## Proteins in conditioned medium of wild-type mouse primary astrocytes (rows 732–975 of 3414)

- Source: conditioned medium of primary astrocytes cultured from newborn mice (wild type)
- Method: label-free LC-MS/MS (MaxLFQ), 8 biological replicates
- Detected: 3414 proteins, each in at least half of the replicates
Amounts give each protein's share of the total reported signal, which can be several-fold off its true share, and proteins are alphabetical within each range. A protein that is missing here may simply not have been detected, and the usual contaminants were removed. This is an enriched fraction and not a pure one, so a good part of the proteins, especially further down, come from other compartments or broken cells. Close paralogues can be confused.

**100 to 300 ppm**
symbol	known location
Abce1	cytoplasm and mitochondrion
Aco1	cytoplasm and cytosol
Adam10	cell membrane and Golgi
Adsl	
Afap1l2	cytoplasm
Aga	lysosome
Ahcyl1	endoplasmic reticulum and cytoplasm
Ahsa1	cytoplasm and cytosol
Ap1b1	cytoplasmic vesicle and clathrin-coated vesicle membrane
Ap1m1	Golgi and cytoplasmic vesicle
Ap2a2	cell membrane and membrane
Apeh	cytoplasm
Apod	secreted
Arl3	Golgi and cytoplasm
Arsb	lysosome and cell surface
Bax	mitochondrion and cytoplasm
Bcan	secreted and extracellular space
Bin1	nucleus and cytoplasm
Btf3l4	
Ca2	cytoplasm and cell membrane
Cad	cytoplasm and nucleus
Cadm4	membrane
Cap2	cell membrane
Capns1	cytoplasm and cell membrane
Capza1	cytoplasm and cytoskeleton
Cbr3	cytoplasm
Cbx3	nucleus
Cd81	cell membrane and basolateral cell membrane
Cnbp	nucleus and cytoplasm
Col7a1	secreted and extracellular space
Cope	cytoplasm and Golgi
Cops3	cytoplasm and nucleus
Cops5	cytoplasm and cytosol
Coro1b	cytoplasm and cytoskeleton
Cryz	cytoplasm
Csde1	cytoplasm and stress granule
Ctbp1	cytoplasm and nucleus
Ctnnb1	cytoplasm and nucleus
Ctps1	cytoplasm and cytosol
Cx3cl1	cell membrane and secreted
Cyfip1	cytoplasm and perinuclear region
Dchs1	cell membrane
Ddt	cytoplasm
Ddx6	cytoplasm and p-body
Dnaja2	membrane
Dync1li1	cytoplasm and chromosome
Dync1li2	cytoplasm and cytoskeleton
Dynlrb1	cytoplasm and cytoskeleton
Eif2s2	cytoplasm and cytosol
Eif3f	cytoplasm
Eif3h	cytoplasm
Elavl1	cytoplasm and nucleus
Enah	cytoplasm and cytoskeleton
Enpp2	secreted
Epb41l3	cytoplasm and cytoskeleton
Erp29	endoplasmic reticulum and melanosome
Erp44	endoplasmic reticulum
Fdps	cytoplasm
Fkbp3	nucleus
Gbe1	
Glud1	mitochondrion and endoplasmic reticulum
Gns	lysosome
Golm1	Golgi
Gorasp2	Golgi and endoplasmic reticulum
Gps1	cytoplasm and nucleus
Gpx1	cytoplasm and mitochondrion
Gsr	mitochondrion and cytoplasm
Gstm2	cytoplasm
H1-4	nucleus and chromosome
H2-D1/H2-L	membrane
Hmgcs1	cytoplasm
Hnrnpab	nucleus and cytoplasm
Hnrnpl	nucleus and nucleoplasm
Ilf3	nucleus and nucleolus
Itga3	cell membrane and cell projection
Jpt1	nucleus and cytoplasm
Jpt2	cytoplasm and nucleus
Khsrp	nucleus and cytoplasm
Kpna3	cytoplasm and nucleus
Lfng	Golgi
Ltbp1	secreted and extracellular space
Ltbp3	secreted and extracellular space
Lum	secreted and extracellular space
Lzic	
Mamdc2	secreted and extracellular space
Man1a1	Golgi
Map1a	cytoplasm and cytoskeleton
Mapk3	cytoplasm and nucleus
Matn2	secreted
Mgat5	Golgi and perikaryon
Mprip	cytoplasm and cytoskeleton
Mt1	
Nampt	nucleus and cytoplasm
Nap1l1	nucleus and cytoplasm
Nars1	cytoplasm
Nckap1	cell membrane and cell projection
Nedd8	nucleus
Nmt1	cytoplasm and cytosol
Nqo1	cytoplasm and cytosol
Nutf2	cytoplasm and cytosol
Olfm2	secreted and synapse
P4ha1	endoplasmic reticulum
Pacsin2	cytoplasm and cytoskeleton
Pakap	apical cell membrane
Pawr	cytoplasm and nucleus
Pdap1	
Pdlim4	cytoplasm and cytoskeleton
Pdlim7	cytoplasm and cytoskeleton
Pdxdc1	
Pepd	
Pex19	cytoplasm and peroxisome
Pfdn2	nucleus and cytoplasm
Pgm2	cytoplasm and cytosol
Pik3ip1	cell membrane
Plbd2	lysosome
Plin3	lipid droplet and endosome membrane
Plod3	rough endoplasmic reticulum and endoplasmic reticulum
Ppic	cytoplasm
Ppid	cytoplasm and nucleus
Ppp1cb	cytoplasm and nucleus
Ppp2r2a	
Ppt1	lysosome and secreted
Prkaca/Prkacb	cytoplasm and cell membrane
Prnp	cell membrane and Golgi
Psmb3	cytoplasm and nucleus
Psmd7	
Psme2	
Ptgr1	cytoplasm
Ptpa	cytoplasm and nucleus
Ptpn11	cytoplasm
Ptpn23	nucleus and cytoplasm
Puf60	nucleus
Pura	nucleus
Qdpr	
Rab14	recycling endosome and early endosome membrane
Rab5c	cell membrane and early endosome membrane
Rap1b	cell membrane and cytoplasm
Rars1	cytoplasm and cytosol
Rbbp7	nucleus
Rcn1	endoplasmic reticulum
Rexo2	mitochondrion and cytoplasm
Rhoa	cell membrane and cytoplasm
Rnaset2b/Rnaset2a	secreted and lysosome
Rpl13	cytoplasm
Rpl17	cytoplasm
Rpl23a	cytoplasm and nucleus
Rpl27	cytoplasm and cytosol
Rps14	cytoplasm and nucleus
Rps15a	cytoplasm and nucleus
Rps2	cytoplasm and nucleus
Rps20	cytoplasm
Rps5	cytoplasm and nucleus
Rps6	cytoplasm and nucleus
Rps7	cytoplasm and cytoskeleton
Rtcb	nucleus and cytoplasm
Ruvbl2	nucleus and nucleoplasm
S100a1	cytoplasm and sarcoplasmic reticulum
S100a10	
S100a13	cytoplasm and secreted
Sars1	cytoplasm and nucleus
Scpep1	secreted
Sf3a1	nucleus
Sf3b3	nucleus
Sgta	cytoplasm and nucleus
Slc3a2	apical cell membrane and cell membrane
Snx5	endosome and early endosome
Sord	mitochondrion and cell projection
Spag9	cytoplasm and perinuclear region
Spr	cytoplasm
Srsf2	nucleus and nucleoplasm
Tars1	cytoplasm
Thbs3	
Tjp2	cell junction and adherens junction
Tmod3	cytoplasm and cytoskeleton
Trim28	nucleus
Ttll12	cytoplasm and midbody
Txndc17	cytoplasm
Txndc5	endoplasmic reticulum
Ubap2l	nucleus and chromosome
Ubr4	cytoplasm and cytoskeleton
Uchl3/Uchl4	cytoplasm
Usp9x	cytoplasm and cytosol
Vcan	secreted and extracellular space
Wif1	secreted

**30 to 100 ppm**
symbol	known location
Acat2	cytoplasm and cytosol
Ank2	cytoplasm and cytoskeleton
Arpin	cell projection and lamellipodium
Aspscr1	endomembrane system and endoplasmic reticulum
Bsg	cell membrane and photoreceptor inner segment
C1ra/C1rb	secreted and cell surface
Cab39	cytoplasm
Camk2g	sarcoplasmic reticulum membrane
Caprin1	cytoplasm and cytoplasmic ribonucleoprotein granule
Cars1	cytoplasm
Cdc37	cytoplasm
Crym	cytoplasm
Ddx3x/D1Pas1	cell membrane and nucleus
Ddx5	nucleus and nucleolus
Dsp	cell junction and desmosome
Eif3m	cytoplasm
Eprs1	cytoplasm and cytosol
Farsb	cytoplasm
Galc	lysosome
Gmps	cytoplasm and cytosol
Gpc1	cell membrane and endosome
Hprt1	cytoplasm
Hspa9	mitochondrion and nucleus
Idh2	mitochondrion
Idh3a	mitochondrion
Ipo9	cytoplasm and nucleus
Itpa	cytoplasm
Lamp1	lysosome and endosome membrane
Lamp2	lysosome and endosome membrane
Lsm5	nucleus
Lztfl1	cytoplasm
Manf	secreted and endoplasmic reticulum
Mmp19	cell membrane and secreted
Mvp	cytoplasm and nucleus
Nek9	cytoplasm and nucleus
Olfml3	secreted
Pfdn6	
Pgm3	
Plpbp	
Ppp1r7	nucleus
Prkcsh	endoplasmic reticulum
Purb	nucleus
Qki	cytoplasm and nucleus
Rab2a/Rab2b	endoplasmic reticulum and melanosome
Rcn2	endoplasmic reticulum
Rpl19	cytoplasm
Rpl9	cytoplasm
Rps10	cytoplasm and nucleus
Rps13	cytoplasm and nucleus
Srm	
Tardbp	nucleus and cytoplasm
Tiprl	cytoplasm
Tnpo1	cytoplasm and nucleus
Tuba1b	cytoplasm and cytoskeleton
Ube2i	nucleus and cytoplasm
Ube2m	
Ufm1	nucleus and cytoplasm
Vps26a	cytoplasm and endosome membrane
Vps26b	cytoplasm and membrane
Ykt6	cytoplasm and cytosol